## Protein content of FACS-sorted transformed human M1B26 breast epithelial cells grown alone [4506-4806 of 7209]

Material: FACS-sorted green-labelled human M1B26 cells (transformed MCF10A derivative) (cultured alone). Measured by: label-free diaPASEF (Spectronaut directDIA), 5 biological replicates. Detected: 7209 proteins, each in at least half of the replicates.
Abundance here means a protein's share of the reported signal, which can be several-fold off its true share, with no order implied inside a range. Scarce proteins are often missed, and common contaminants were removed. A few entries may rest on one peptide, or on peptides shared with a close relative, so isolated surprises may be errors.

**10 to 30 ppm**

| gene | name |
| --- | --- |
| AAR2 | Protein AAR2 homolog |
| ACAD11 | Acyl-CoA dehydrogenase family member 11 |
| ACP6 | Lysophosphatidic acid phosphatase type 6 |
| ADAP1 | Arf-GAP with dual PH domain-containing protein 1 |
| ADGRE5 | Adhesion G protein-coupled receptor E5 |
| AGAP1 | Arf-GAP with GTPase, ANK repeat and PH domain-containing protein 1 |
| AIG1 | Androgen-induced gene 1 protein |
| AIRIM | AFG2-interacting ribosome maturation factor |
| AK9 | Adenylate kinase 9 |
| AKAP9 | A-kinase anchor protein 9 |
| ALG12 | Dol-P-Man:Man(7)GlcNAc(2)-PP-Dol alpha-1,6-mannosyltransferase |
| ALG13 | UDP-N-acetylglucosamine transferase subunit ALG13 |
| ALKBH2 | DNA oxidative demethylase ALKBH2 |
| AMZ2 | Archaemetzincin-2 |
| ANAPC10 | Anaphase-promoting complex subunit 10 |
| ANLN | Anillin |
| APAF1 | Apoptotic protease-activating factor 1 |
| ARFGEF2 | Brefeldin A-inhibited guanine nucleotide-exchange protein 2 |
| ARHGAP10 | Rho GTPase-activating protein 10 |
| ARL6IP1 | ADP-ribosylation factor-like protein 6-interacting protein 1 |
| ARMH3 | Armadillo-like helical domain-containing protein 3 |
| ASAP1 | Arf-GAP with SH3 domain, ANK repeat and PH domain-containing protein 1 |
| ATP2A1 | Sarcoplasmic/endoplasmic reticulum calcium ATPase 1 |
| ATP5PF | ATP synthase peripheral stalk subunit F6, mitochondrial |
| BAK1 | Bcl-2 homologous antagonist/killer |
| BARD1 | BRCA1-associated RING domain protein 1 |
| BBX | HMG box transcription factor BBX |
| BET1L | BET1-like protein |
| BLOC1S3 | Biogenesis of lysosome-related organelles complex 1 subunit 3 |
| BRD8 | Bromodomain-containing protein 8 |
| BST2 | Bone marrow stromal antigen 2 |
| BUD31 | Protein BUD31 homolog |
| C15orf40 | UPF0235 protein C15orf40 |
| C1orf174 | UPF0688 protein C1orf174 |
| C5orf22 | UPF0489 protein C5orf22 |
| CAMK2G | Calcium/calmodulin-dependent protein kinase type II subunit gamma |
| CAMKK2 | Calcium/calmodulin-dependent protein kinase kinase 2 |
| CAVIN3 | Caveolae-associated protein 3 |
| CBX4 | E3 SUMO-protein ligase CBX4 |
| CC2D1B | Coiled-coil and C2 domain-containing protein 1B |
| CCDC174 | Coiled-coil domain-containing protein 174 |
| CCNC | Cyclin-C |
| CCZ1B/CCZ1 | Vacuolar fusion protein CCZ1 homolog B |
| CD58 | Lymphocyte function-associated antigen 3 |
| CD81 | CD81 antigen |
| CD82 | CD82 antigen |
| CDH13 | Cadherin-13 |
| CDS1 | Phosphatidate cytidylyltransferase 1 |
| CEP43 | Centrosomal protein 43 |
| CEP97 | Centrosomal protein of 97 kDa |
| CETN2 | Centrin-2 |
| CETN3 | Centrin-3 |
| CHCHD10 | Coiled-coil-helix-coiled-coil-helix domain-containing protein 10, mitochondrial |
| CHID1 | Chitinase domain-containing protein 1 |
| CHM | Rab proteins geranylgeranyltransferase component A 1 |
| CHML | Rab proteins geranylgeranyltransferase component A 2 |
| CHP1 | Calcineurin B homologous protein 1 |
| CHUK | Inhibitor of nuclear factor kappa-B kinase subunit alpha |
| CIPC | CLOCK-interacting pacemaker |
| CLCN3 | H(+)/Cl(-) exchange transporter 3 |
| CLK3 | Dual specificity protein kinase CLK3 |
| CLN5 | Bis(monoacylglycero)phosphate synthase CLN5 |
| COG3 | Conserved oligomeric Golgi complex subunit 3 |
| COMMD1 | COMM domain-containing protein 1 |
| COMMD9 | COMM domain-containing protein 9 |
| COQ3 | Ubiquinone biosynthesis O-methyltransferase, mitochondrial |
| CSNK1G3 | Casein kinase I isoform gamma-3 |
| CSRP2 | Cysteine and glycine-rich protein 2 |
| CST3 | Cystatin-C |
| CTDSPL2 | CTD small phosphatase-like protein 2 |
| CTSH | Pro-cathepsin H |
| DAPK3 | Death-associated protein kinase 3 |
| DENND6A | Protein DENND6A |
| DESI1 | Desumoylating isopeptidase 1 |
| DHRS11 | Dehydrogenase/reductase SDR family member 11 |
| DICER1 | Endoribonuclease Dicer |
| DMTN | Dematin |
| DNAJB12 | DnaJ homolog subfamily B member 12 |
| DNMBP | Dynamin-binding protein |
| DOCK4 | Dedicator of cytokinesis protein 4 |
| DPY19L1 | Protein C-mannosyl-transferase DPY19L1 |
| DPYD | Dihydropyrimidine dehydrogenase [NADP(+)] |
| DTNB | Dystrobrevin beta |
| EEF1AKMT1 | EEF1A lysine methyltransferase 1 |
| EHBP1 | EH domain-binding protein 1 |
| EHMT2 | Histone-lysine N-methyltransferase EHMT2 |
| EPHX2 | Bifunctional epoxide hydrolase 2 |
| ERCC2 | General transcription and DNA repair factor IIH helicase subunit XPD |
| ERCC4 | DNA repair endonuclease XPF |
| FAM20B | Glycosaminoglycan xylosylkinase |
| FARP1 | FERM, ARHGEF and pleckstrin domain-containing protein 1 |
| FBXL6 | F-box/LRR-repeat protein 6 |
| FBXO38 | F-box only protein 38 |
| FCSK | L-fucose kinase |
| FEZ2 | Fasciculation and elongation protein zeta-2 |
| FHIT | Bis(5'-adenosyl)-triphosphatase |
| FNDC3B | Fibronectin type III domain-containing protein 3B |
| FNTB | Protein farnesyltransferase subunit beta |
| FTL | Ferritin light chain |
| FUCA1 | Tissue alpha-L-fucosidase |
| GALNT7 | N-acetylgalactosaminyltransferase 7 |
| GFER | FAD-linked sulfhydryl oxidase ALR |
| GLE1 | mRNA export factor GLE1 |
| GLRX | Glutaredoxin-1 |
| GMEB2 | Glucocorticoid modulatory element-binding protein 2 |
| GOLGA7 | Golgin subfamily A member 7 |
| GOLPH3L | Golgi phosphoprotein 3-like |
| GORASP1 | Golgi reassembly-stacking protein 1 |
| GPATCH8 | G patch domain-containing protein 8 |
| GRK2 | Beta-adrenergic receptor kinase 1 |
| GRN | Progranulin |
| GSPT2 | Eukaryotic peptide chain release factor GTP-binding subunit ERF3B |
| GTF2E1 | General transcription factor IIE subunit 1 |
| GTF2E2 | Transcription initiation factor IIE subunit beta |
| GTF2H1 | General transcription factor IIH subunit 1 |
| GTF2H3 | General transcription factor IIH subunit 3 |
| HACL1 | 2-hydroxyacyl-CoA lyase 1 |
| HAUS5 | HAUS augmin-like complex subunit 5 |
| HDAC6 | Protein deacetylase HDAC6 |
| HGSNAT | Heparan-alpha-glucosaminide N-acetyltransferase |
| HINT3 | Adenosine 5'-monophosphoramidase HINT3 |
| HSD17B2 | 17-beta-hydroxysteroid dehydrogenase type 2 |
| HSPA13 | Heat shock 70 kDa protein 13 |
| IMP3 | U3 small nucleolar ribonucleoprotein protein IMP3 |
| IMUP | Immortalization up-regulated protein |
| INTS10 | Integrator complex subunit 10 |
| INTS2 | Integrator complex subunit 2 |
| IREB2 | Iron-responsive element-binding protein 2 |
| IRF5 | Interferon regulatory factor 5 |
| ISCA2 | Iron-sulfur cluster assembly 2 homolog, mitochondrial |
| KAT14 | Cysteine-rich protein 2-binding protein |
| KBTBD2 | Kelch repeat and BTB domain-containing protein 2 |
| KDM5C | Lysine-specific demethylase 5C |
| KHDRBS3 | KH domain-containing, RNA-binding, signal transduction-associated protein 3 |
| KIAA1671 | Uncharacterized protein KIAA1671 |
| KIAA2013 | Uncharacterized protein KIAA2013 |
| KIF3B | Kinesin-like protein KIF3B |
| KIRREL1 | Kin of IRRE-like protein 1 |
| KLHL36 | Kelch-like protein 36 |
| LAMA3 | Laminin subunit alpha-3 |
| LDLRAP1 | Low density lipoprotein receptor adapter protein 1 |
| LIMD1 | LIM domain-containing protein 1 |
| LPGAT1 | Acyl-CoA:lysophosphatidylglycerol acyltransferase 1 |
| LRATD2 | Protein LRATD2 |
| LRRC57 | Leucine-rich repeat-containing protein 57 |
| MARCKSL1 | MARCKS-related protein |
| MARS2 | Methionine--tRNA ligase, mitochondrial |
| MBD1 | Methyl-CpG-binding domain protein 1 |
| MCUB | Calcium uniporter regulatory subunit MCUb, mitochondrial |
| MCUR1 | Mitochondrial calcium uniporter regulator 1 |
| MFSD5 | Molybdate-anion transporter |
| MGAT1 | Alpha-1,3-mannosyl-glycoprotein 2-beta-N-acetylglucosaminyltransferase |
| MGAT2 | Alpha-1,6-mannosyl-glycoprotein 2-beta-N-acetylglucosaminyltransferase |
| MINDY3 | Ubiquitin carboxyl-terminal hydrolase MINDY-3 |
| MIOS | GATOR2 complex protein MIOS |
| MRPL30 | Large ribosomal subunit protein uL30m |
| MRPL55 | Large ribosomal subunit protein mL55 |
| MTMR2 | Phosphatidylinositol-3,5-bisphosphate 3-phosphatase MTMR2 |
| MTMR9 | Myotubularin-related protein 9 |
| MTRR | Methionine synthase reductase |
| MYCBP2 | E3 ubiquitin-protein ligase MYCBP2 |
| MYO9A | Unconventional myosin-IXa |
| MYO9B | Unconventional myosin-IXb |
| N4BP1 | NEDD4-binding protein 1 |
| NAA30 | N-alpha-acetyltransferase 30 |
| NADSYN1 | Glutamine-dependent NAD(+) synthetase |
| NAV1 | Neuron navigator 1 |
| NDE1 | Nuclear distribution protein nudE homolog 1 |
| NISCH | Nischarin |
| NOPCHAP1 | NOP protein chaperone 1 |
| NPEPL1 | Probable aminopeptidase NPEPL1 |
| NQO2 | Ribosyldihydronicotinamide dehydrogenase [quinone] |
| NR2C2 | Nuclear receptor subfamily 2 group C member 2 |
| NUBPL | Iron-sulfur cluster transfer protein NUBPL |
| NUCKS1 | Nuclear ubiquitous casein and cyclin-dependent kinase substrate 1 |
| NUDT12 | NAD-capped RNA hydrolase NUDT12 |
| NUDT15 | Nucleotide triphosphate diphosphatase NUDT15 |
| OGFRL1 | Opioid growth factor receptor-like protein 1 |
| ORC3 | Origin recognition complex subunit 3 |
| OSBPL10 | Oxysterol-binding protein-related protein 10 |
| PACS1 | Phosphofurin acidic cluster sorting protein 1 |
| PAFAH2 | Platelet-activating factor acetylhydrolase 2, cytoplasmic |
| PARG | Poly(ADP-ribose) glycohydrolase |
| PBXIP1 | Pre-B-cell leukemia transcription factor-interacting protein 1 |
| PDSS1 | All trans-polyprenyl-diphosphate synthase PDSS1 |
| PEG10 | Retrotransposon-derived protein PEG10 |
| PEX16 | Peroxisomal membrane protein PEX16 |
| PFDN4 | Prefoldin subunit 4 |
| PFDN5 | Prefoldin subunit 5 |
| PGAP4 | GPI-N-acetylgalactosamine transferase PGAP4 |
| PGS1 | CDP-diacylglycerol--glycerol-3-phosphate 3-phosphatidyltransferase, mitochondrial |
| PHF14 | PHD finger protein 14 |
| PIGX | GPI alpha-1,4-mannosyltransferase I, stabilizing subunit |
| PLEKHG3 | Pleckstrin homology domain-containing family G member 3 |
| PLIN4 | Perilipin-4 |
| PLK1 | Serine/threonine-protein kinase PLK1 |
| PLXNB1 | Plexin-B1 |
| POM121 | Nuclear envelope pore membrane protein POM 121 |
| PRIM2 | DNA primase large subunit |
| PTCD1 | Pentatricopeptide repeat-containing protein 1, mitochondrial |
| PTPRF | Receptor-type tyrosine-protein phosphatase F |
| RAB11FIP1 | Rab11 family-interacting protein 1 |
| RAB23 | Ras-related protein Rab-23 |
| RAB27B | Ras-related protein Rab-27B |
| RASIP1 | Ras-interacting protein 1 |
| RBIS | Ribosomal biogenesis factor |
| RBM45 | RNA-binding protein 45 |
| RBM6 | RNA-binding protein 6 |
| RELCH | RAB11-binding protein RELCH |
| RHBDD2 | Rhomboid domain-containing protein 2 |
| RHOF | Rho-related GTP-binding protein RhoF |
| RIMOC1 | RAB7A-interacting MON1-CCZ1 complex subunit 1 |
| RING1 | E3 ubiquitin-protein ligase RING1 |
| RMND1 | Required for meiotic nuclear division protein 1 homolog |
| RNASEH2C | Ribonuclease H2 subunit C |
| RNF113A | E3 ubiquitin-protein ligase RNF113A |
| RNF126 | E3 ubiquitin-protein ligase RNF126 |
| RNF185 | E3 ubiquitin-protein ligase RNF185 |
| RNF31 | E3 ubiquitin-protein ligase RNF31 |
| RPUSD2 | Pseudouridylate synthase RPUSD2 |
| SAP130 | Histone deacetylase complex subunit SAP130 |
| SDC4 | Syndecan-4 |
| SDR16C5 | Epidermal retinol dehydrogenase 2 |
| SDR39U1 | Epimerase family protein SDR39U1 |
| SETDB1 | Histone-lysine N-methyltransferase SETDB1 |
| SFSWAP | Splicing factor, suppressor of white-apricot homolog |
| SH2D3A | SH2 domain-containing protein 3A |
| SIRT3 | NAD-dependent protein deacetylase sirtuin-3, mitochondrial |
| SLC19A1 | Reduced folate transporter |
| SLC22A5 | Organic cation/carnitine transporter 2 |
| SLC25A36 | Solute carrier family 25 member 36 |
| SLC26A6 | Solute carrier family 26 member 6 |
| SLC35C1 | GDP-fucose transporter 1 |
| SLC44A1 | Choline transporter-like protein 1 |
| SLC9A1 | Sodium/hydrogen exchanger 1 |
| SMYD5 | Protein-lysine N-trimethyltransferase SMYD5 |
| SNRNP27 | U4/U6.U5 small nuclear ribonucleoprotein 27 kDa protein |
| SP1 | Transcription factor Sp1 |
| SPECC1L | Cytospin-A |
| SPIN1 | Spindlin-1 |
| SPPL2A | Signal peptide peptidase-like 2A |
| SPRY4 | Protein sprouty homolog 4 |
| SRCAP | Helicase SRCAP |
| STAMBPL1 | AMSH-like protease |
| STK25 | Serine/threonine-protein kinase 25 |
| STK38 | Serine/threonine-protein kinase 38 |
| STN1 | CST complex subunit STN1 |
| STX17 | Syntaxin-17 |
| SYF2 | Pre-mRNA-splicing factor SYF2 |
| SYNJ2 | Synaptojanin-2 |
| SYNRG | Synergin gamma |
| SYT13 | Synaptotagmin-13 |
| TADA2B | Transcriptional adapter 2-beta |
| TAF5 | Transcription initiation factor TFIID subunit 5 |
| TAPT1 | Transmembrane anterior posterior transformation protein 1 homolog |
| TFCP2 | Alpha-globin transcription factor CP2 |
| TFEB | Transcription factor EB |
| THADA | tRNA (32-2'-O)-methyltransferase regulator THADA |
| TIFA | TRAF-interacting protein with FHA domain-containing protein A |
| TLE1 | Transducin-like enhancer protein 1 |
| TMEM167B | Protein kish-B |
| TMEM87A | Transmembrane protein 87A |
| TMUB1 | Transmembrane and ubiquitin-like domain-containing protein 1 |
| TOM1 | Target of Myb1 membrane trafficking protein |
| TONSL | Tonsoku-like protein |
| TOP3A | DNA topoisomerase 3-alpha |
| TP53BP2 | Apoptosis-stimulating of p53 protein 2 |
| TPP1 | Tripeptidyl-peptidase 1 |
| TRAPPC11 | Trafficking protein particle complex subunit 11 |
| TRIM11 | E3 ubiquitin-protein ligase TRIM11 |
| TRIM26 | Tripartite motif-containing protein 26 |
| TRIM65 | E3 ubiquitin-protein ligase TRIM65 |
| TSPAN3 | Tetraspanin-3 |
| TTC13 | Tetratricopeptide repeat protein 13 |
| TTC5 | Tetratricopeptide repeat protein 5 |
| TTF2 | Transcription termination factor 2 |
| TTN | Titin |
| TWNK | Twinkle mtDNA helicase |
| UBAC1 | Ubiquitin-associated domain-containing protein 1 |
| UBE2V2 | Ubiquitin-conjugating enzyme E2 variant 2 |
| UBE4B | Ubiquitin conjugation factor E4 B |
| UHRF1 | E3 ubiquitin-protein ligase UHRF1 |
| UNK | RING finger protein unkempt homolog |
| UQCC2 | Ubiquinol-cytochrome c reductase complex assembly factor 2 |
| UQCC3 | Ubiquinol-cytochrome-c reductase complex assembly factor 3 |
| URM1 | Ubiquitin-related modifier 1 |
| VAMP8 | Vesicle-associated membrane protein 8 |
| VEPH1 | Ventricular zone-expressed PH domain-containing protein homolog 1 |
| VPS50 | Syndetin |
| VPS8 | Vacuolar protein sorting-associated protein 8 homolog |
| WAC | WW domain-containing adapter protein with coiled-coil |
| WDR81 | WD repeat-containing protein 81 |
| XPO6 | Exportin-6 |
| YIPF3 | Protein YIPF3 |
| YJU2 | Splicing factor YJU2 |
| YRDC | Threonylcarbamoyl-AMP synthase |
| ZC3H7A | Zinc finger CCCH domain-containing protein 7A |
| ZFAND1 | AN1-type zinc finger protein 1 |
| ZFYVE16 | Zinc finger FYVE domain-containing protein 16 |
| ZMYM3 | Zinc finger MYM-type protein 3 |
| ZNF148 | Zinc finger protein 148 |